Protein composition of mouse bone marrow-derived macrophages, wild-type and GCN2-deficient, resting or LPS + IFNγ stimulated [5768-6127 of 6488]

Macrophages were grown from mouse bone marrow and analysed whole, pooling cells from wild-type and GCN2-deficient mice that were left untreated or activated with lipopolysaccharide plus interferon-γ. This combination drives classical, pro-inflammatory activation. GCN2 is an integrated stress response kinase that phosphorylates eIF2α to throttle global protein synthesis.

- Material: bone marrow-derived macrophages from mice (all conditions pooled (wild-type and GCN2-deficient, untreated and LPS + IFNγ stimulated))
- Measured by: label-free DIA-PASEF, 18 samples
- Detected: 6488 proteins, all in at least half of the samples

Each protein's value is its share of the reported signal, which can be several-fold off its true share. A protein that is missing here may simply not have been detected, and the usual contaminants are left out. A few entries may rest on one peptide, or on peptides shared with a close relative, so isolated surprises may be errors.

| rank | gene | amount (ppm) |
| --- | --- | --- |
| 5768 | Mfsd3 | 6.3 |
| 5769 | Uqcc5 | 6.3 |
| 5770 | Lhfpl2 | 6.3 |
| 5771 | Nfkbiz | 6.3 |
| 5772 | Slc25a40 | 6.3 |
| 5773 | Tyw5 | 6.3 |
| 5774 | Fgfr1op2 | 6.3 |
| 5775 | Plekhn1 | 6.3 |
| 5776 | Plau | 6.2 |
| 5777 | Trmt10a | 6.2 |
| 5778 | Ddx50 | 6.2 |
| 5779 | Icoslg | 6.2 |
| 5780 | Rbm43 | 6.2 |
| 5781 | Ms4a6d | 6.2 |
| 5782 | Epg5 | 6.2 |
| 5783 | LRWD1 | 6.2 |
| 5784 | Ube2j2 | 6.2 |
| 5785 | Lrrk1 | 6.2 |
| 5786 | Thada | 6.2 |
| 5787 | Pcm1 | 6.2 |
| 5788 | Zmynd11 | 6.2 |
| 5789 | Mrpl51 | 6.2 |
| 5790 | Serpina3g/Serpina3f | 6.2 |
| 5791 | Rab13 | 6.2 |
| 5792 | Aasdhppt | 6.2 |
| 5793 | Utp6 | 6.2 |
| 5794 | Dhx35 | 6.2 |
| 5795 | Slc10a7 | 6.1 |
| 5796 | Gnl2 | 6.1 |
| 5797 | Ftsj1 | 6.1 |
| 5798 | Optn | 6.1 |
| 5799 | Rcbtb1 | 6.1 |
| 5800 | Gpatch8 | 6.1 |
| 5801 | Hps3 | 6.1 |
| 5802 | Ap4s1 | 6.1 |
| 5803 | Ercc4 | 6.1 |
| 5804 | Ino80c | 6.1 |
| 5805 | Tmem177 | 6.1 |
| 5806 | Mad2l1bp | 6.1 |
| 5807 | Angel2 | 6.1 |
| 5808 | Yrdc | 6 |
| 5809 | Zc3hc1 | 6 |
| 5810 | Tmem219 | 6 |
| 5811 | Fibp | 6 |
| 5812 | Kat7 | 6 |
| 5813 | Ubr5 | 6 |
| 5814 | Glce | 6 |
| 5815 | Mob3a | 6 |
| 5816 | Ubac1 | 6 |
| 5817 | Tsen15 | 6 |
| 5818 | Cisd3 | 5.9 |
| 5819 | Ttyh2 | 5.9 |
| 5820 | Dip2c | 5.9 |
| 5821 | Traf7 | 5.9 |
| 5822 | Golm1 | 5.9 |
| 5823 | Ccnt1 | 5.9 |
| 5824 | Ugt1a6 | 5.9 |
| 5825 | Tmem245 | 5.9 |
| 5826 | Slc30a9 | 5.9 |
| 5827 | Dph5 | 5.9 |
| 5828 | Copz2 | 5.9 |
| 5829 | Snx11 | 5.9 |
| 5830 | Sirpb1c | 5.9 |
| 5831 | Rcn3 | 5.9 |
| 5832 | Psme3ip1 | 5.8 |
| 5833 | Pgap2 | 5.8 |
| 5834 | Lrrc41 | 5.8 |
| 5835 | Kif26a | 5.8 |
| 5836 | Gstm2 | 5.8 |
| 5837 | Gsdme | 5.8 |
| 5838 | Ric1 | 5.8 |
| 5839 | S100a8 | 5.8 |
| 5840 | Zc3h4 | 5.8 |
| 5841 | Nfasc | 5.8 |
| 5842 | Scrn3 | 5.8 |
| 5843 | Arhgap26 | 5.8 |
| 5844 | Clec6a | 5.8 |
| 5845 | Chuk | 5.7 |
| 5846 | Rxrb | 5.7 |
| 5847 | Spg7 | 5.7 |
| 5848 | Map3k5 | 5.7 |
| 5849 | Vps13d | 5.7 |
| 5850 | Mtg1 | 5.7 |
| 5851 | Pus7l | 5.7 |
| 5852 | Rbks | 5.7 |
| 5853 | Spata13 | 5.7 |
| 5854 | Prc1 | 5.7 |
| 5855 | Tada2b | 5.7 |
| 5856 | Dph1 | 5.7 |
| 5857 | Tdp2 | 5.7 |
| 5858 | Igsf8 | 5.7 |
| 5859 | Tent5a | 5.7 |
| 5860 | Plpp2 | 5.7 |
| 5861 | Abhd13 | 5.7 |
| 5862 | Poglut2 | 5.7 |
| 5863 | Kdm1b | 5.7 |
| 5864 | Nmnat3 | 5.7 |
| 5865 | Ext2 | 5.7 |
| 5866 | Fchsd2 | 5.7 |
| 5867 | Ifit3b | 5.7 |
| 5868 | Polr3c | 5.7 |
| 5869 | Tsc1 | 5.7 |
| 5870 | Aurkb | 5.7 |
| 5871 | Itm2c | 5.7 |
| 5872 | Arl14ep | 5.7 |
| 5873 | Trmu | 5.7 |
| 5874 | Prmt9 | 5.7 |
| 5875 | Csf1 | 5.6 |
| 5876 | Brd8 | 5.6 |
| 5877 | Dse | 5.6 |
| 5878 | Srr | 5.6 |
| 5879 | Ctnna2 | 5.6 |
| 5880 | Scoc | 5.6 |
| 5881 | Ubap2 | 5.6 |
| 5882 | Tle1/Tle4 | 5.6 |
| 5883 | Tia1 | 5.6 |
| 5884 | Ccdc127 | 5.6 |
| 5885 | Dag1 | 5.6 |
| 5886 | Dtd1 | 5.6 |
| 5887 | Btbd1 | 5.6 |
| 5888 | Zdhhc3 | 5.6 |
| 5889 | Tbl3 | 5.6 |
| 5890 | Dnajc25 | 5.6 |
| 5891 | Specc1l | 5.6 |
| 5892 | Dnmbp | 5.6 |
| 5893 | Adprm | 5.6 |
| 5894 | Orai1 | 5.6 |
| 5895 | Man2a2 | 5.6 |
| 5896 | Adgre5 | 5.6 |
| 5897 | Etfrf1 | 5.5 |
| 5898 | Atad2b | 5.5 |
| 5899 | Pdlim1 | 5.5 |
| 5900 | Traf6 | 5.5 |
| 5901 | Mtrf1l | 5.5 |
| 5902 | Desi2 | 5.5 |
| 5903 | Kdm4a | 5.5 |
| 5904 | Pomk | 5.5 |
| 5905 | Rnf123 | 5.5 |
| 5906 | Mafb | 5.5 |
| 5907 | Aar2 | 5.5 |
| 5908 | Sbno2 | 5.5 |
| 5909 | C1galt1c1 | 5.5 |
| 5910 | Fbxo38 | 5.5 |
| 5911 | Brd9 | 5.5 |
| 5912 | Tusc1 | 5.5 |
| 5913 | P2ry6 | 5.5 |
| 5914 | Gstm4 | 5.5 |
| 5915 | Mbd3 | 5.5 |
| 5916 | Cops9 | 5.4 |
| 5917 | Map4k5 | 5.4 |
| 5918 | Taf5 | 5.4 |
| 5919 | Ttf2 | 5.4 |
| 5920 | Tnks | 5.4 |
| 5921 | Ints8 | 5.4 |
| 5922 | Tigar | 5.4 |
| 5923 | Uhrf1 | 5.4 |
| 5924 | Hif1an | 5.4 |
| 5925 | Gpr89 | 5.4 |
| 5926 | Med10 | 5.4 |
| 5927 | Ezh2 | 5.4 |
| 5928 | Med27 | 5.4 |
| 5929 | Ncoa7 | 5.4 |
| 5930 | Tk1 | 5.4 |
| 5931 | Ddx10 | 5.4 |
| 5932 | Aven | 5.4 |
| 5933 | Cdyl2 | 5.4 |
| 5934 | Ube2o | 5.4 |
| 5935 | Srcap | 5.4 |
| 5936 | Tspyl1 | 5.4 |
| 5937 | Dapp1 | 5.4 |
| 5938 | Vars2 | 5.4 |
| 5939 | Tlk1 | 5.4 |
| 5940 | Gtf2h2 | 5.4 |
| 5941 | Chpt1 | 5.4 |
| 5942 | Jun | 5.4 |
| 5943 | Myo10 | 5.3 |
| 5944 | Mark3 | 5.3 |
| 5945 | Tgs1 | 5.3 |
| 5946 | Tm6sf1 | 5.3 |
| 5947 | Ino80 | 5.3 |
| 5948 | Spc24 | 5.3 |
| 5949 | Rabgap1l | 5.3 |
| 5950 | Amacr | 5.3 |
| 5951 | Hps4 | 5.3 |
| 5952 | Hdac4 | 5.3 |
| 5953 | Ppp2r5b | 5.3 |
| 5954 | Uap1 | 5.3 |
| 5955 | Ibtk | 5.3 |
| 5956 | Ralgapa1 | 5.3 |
| 5957 | Hspg2 | 5.3 |
| 5958 | Cic | 5.3 |
| 5959 | Rcc1l | 5.3 |
| 5960 | Tle5 | 5.3 |
| 5961 | Fyco1 | 5.3 |
| 5962 | Chchd7 | 5.3 |
| 5963 | Ldlr | 5.3 |
| 5964 | Tspan14 | 5.2 |
| 5965 | Top3b | 5.2 |
| 5966 | Ppp1r14b | 5.2 |
| 5967 | Ercc3 | 5.2 |
| 5968 | Kat8 | 5.2 |
| 5969 | Calcrl | 5.2 |
| 5970 | Med4 | 5.2 |
| 5971 | Ccdc43 | 5.2 |
| 5972 | Aff1 | 5.2 |
| 5973 | Arid2 | 5.2 |
| 5974 | Fam114a1 | 5.2 |
| 5975 | Col6a2 | 5.2 |
| 5976 | Mier1 | 5.2 |
| 5977 | Armc6 | 5.2 |
| 5978 | Slx9 | 5.2 |
| 5979 | Afg2b | 5.2 |
| 5980 | Map3k7 | 5.1 |
| 5981 | Nod1 | 5.1 |
| 5982 | Atp11c | 5.1 |
| 5983 | Foxp1 | 5.1 |
| 5984 | Nsun4 | 5.1 |
| 5985 | Polb | 5.1 |
| 5986 | Slc26a2 | 5.1 |
| 5987 | Khnyn | 5.1 |
| 5988 | Card11 | 5.1 |
| 5989 | Haus3 | 5.1 |
| 5990 | Gon7 | 5.1 |
| 5991 | Furin | 5.1 |
| 5992 | Snap91 | 5.1 |
| 5993 | Chd2 | 5.1 |
| 5994 | Nepro | 5.1 |
| 5995 | Phf10 | 5.1 |
| 5996 | Phactr4 | 5.1 |
| 5997 | Cdkn1b | 5.1 |
| 5998 | Smad1 | 5.1 |
| 5999 | Hdhd3 | 5.1 |
| 6000 | Rsrc2 | 5.1 |
| 6001 | Pex7 | 5.1 |
| 6002 | Tut4 | 5 |
| 6003 | Ankh | 5 |
| 6004 | Rnf130 | 5 |
| 6005 | Ryr1 | 5 |
| 6006 | Lin9 | 5 |
| 6007 | Dhrsx | 5 |
| 6008 | Anapc13 | 5 |
| 6009 | Lztr1 | 5 |
| 6010 | Pdcd4 | 5 |
| 6011 | Dennd1b | 5 |
| 6012 | Pcdh7 | 5 |
| 6013 | Isca1 | 5 |
| 6014 | Rint1 | 5 |
| 6015 | Mrpl30 | 5 |
| 6016 | Nop14 | 5 |
| 6017 | Pdcd2 | 4.9 |
| 6018 | Leng8 | 4.9 |
| 6019 | Acvr1 | 4.9 |
| 6020 | Hopx | 4.9 |
| 6021 | Tada1 | 4.9 |
| 6022 | Kin | 4.9 |
| 6023 | Fblim1 | 4.9 |
| 6024 | Znf830 | 4.9 |
| 6025 | Slc25a32 | 4.9 |
| 6026 | Map2k7 | 4.9 |
| 6027 | Ganc | 4.9 |
| 6028 | Terf2 | 4.9 |
| 6029 | Mink1 | 4.9 |
| 6030 | Hspbap1 | 4.9 |
| 6031 | Dnajc16 | 4.9 |
| 6032 | Map2k6 | 4.9 |
| 6033 | Osbpl2 | 4.9 |
| 6034 | Fbxo30 | 4.9 |
| 6035 | Serinc1 | 4.8 |
| 6036 | Susd3 | 4.8 |
| 6037 | Tlr4 | 4.8 |
| 6038 | Tmub2 | 4.8 |
| 6039 | Col6a3 | 4.8 |
| 6040 | Ncapd3 | 4.8 |
| 6041 | Tec | 4.8 |
| 6042 | Nsmaf | 4.8 |
| 6043 | Dcaf5 | 4.8 |
| 6044 | Igf1 | 4.8 |
| 6045 | Jmjd1c | 4.8 |
| 6046 | Glrx2 | 4.8 |
| 6047 | Znf281 | 4.8 |
| 6048 | Ext1 | 4.8 |
| 6049 | Mapk7 | 4.7 |
| 6050 | Gxylt1 | 4.7 |
| 6051 | Zng1 | 4.7 |
| 6052 | Tbc1d4 | 4.7 |
| 6053 | Actr5 | 4.7 |
| 6054 | Zwilch | 4.7 |
| 6055 | Dus2 | 4.7 |
| 6056 | Kbtbd2 | 4.7 |
| 6057 | Mlf2 | 4.7 |
| 6058 | Heca | 4.7 |
| 6059 | Ing4 | 4.7 |
| 6060 | Rbm19 | 4.7 |
| 6061 | Dbr1 | 4.7 |
| 6062 | Slc41a3 | 4.7 |
| 6063 | Tiam1 | 4.7 |
| 6064 | Ap4b1 | 4.7 |
| 6065 | Rgl1 | 4.6 |
| 6066 | Slu7 | 4.6 |
| 6067 | Creb5 | 4.6 |
| 6068 | Mrps12 | 4.6 |
| 6069 | Trmt11 | 4.6 |
| 6070 | Pecr | 4.6 |
| 6071 | Vps54 | 4.6 |
| 6072 | Gins1 | 4.6 |
| 6073 | Lipt1 | 4.6 |
| 6074 | Top1mt | 4.6 |
| 6075 | Romo1 | 4.6 |
| 6076 | Rnaseh1 | 4.6 |
| 6077 | Setd7 | 4.6 |
| 6078 | Ube2c | 4.6 |
| 6079 | Inip | 4.6 |
| 6080 | Rbpms | 4.6 |
| 6081 | Pbk | 4.6 |
| 6082 | Nedd1 | 4.6 |
| 6083 | mt-Nd2 | 4.6 |
| 6084 | Znf598 | 4.6 |
| 6085 | Cmklr1 | 4.6 |
| 6086 | Castor2 | 4.6 |
| 6087 | Tyms | 4.5 |
| 6088 | Hdac8 | 4.5 |
| 6089 | Tnrc6b | 4.5 |
| 6090 | Q9D9H8 | 4.5 |
| 6091 | Ceacam1 | 4.5 |
| 6092 | Bahd1 | 4.5 |
| 6093 | Tmem209 | 4.5 |
| 6094 | Pim1 | 4.5 |
| 6095 | Nol8 | 4.5 |
| 6096 | Timm17b | 4.5 |
| 6097 | Usp32 | 4.5 |
| 6098 | Pias4 | 4.5 |
| 6099 | Pet117 | 4.4 |
| 6100 | Spred1 | 4.4 |
| 6101 | Myl10 | 4.4 |
| 6102 | Hira | 4.4 |
| 6103 | Kcnj2 | 4.4 |
| 6104 | Alg3 | 4.4 |
| 6105 | Alkbh7 | 4.4 |
| 6106 | Phactr2 | 4.4 |
| 6107 | Gm12185 | 4.4 |
| 6108 | Wdr20 | 4.4 |
| 6109 | Cactin | 4.4 |
| 6110 | Nfil3 | 4.4 |
| 6111 | Nfrkb | 4.4 |
| 6112 | Recql | 4.4 |
| 6113 | Stk11 | 4.4 |
| 6114 | Fam168a | 4.4 |
| 6115 | Ca2 | 4.4 |
| 6116 | Pole4 | 4.4 |
| 6117 | Bod1 | 4.4 |
| 6118 | Gramd1a | 4.4 |
| 6119 | Lratd2 | 4.4 |
| 6120 | Dcun1d2 | 4.4 |
| 6121 | Med25 | 4.4 |
| 6122 | Pik3r6 | 4.4 |
| 6123 | Spdl1 | 4.4 |
| 6124 | Utp25 | 4.3 |
| 6125 | Med22 | 4.3 |
| 6126 | Phf11b | 4.3 |
| 6127 | Ubr3 | 4.3 |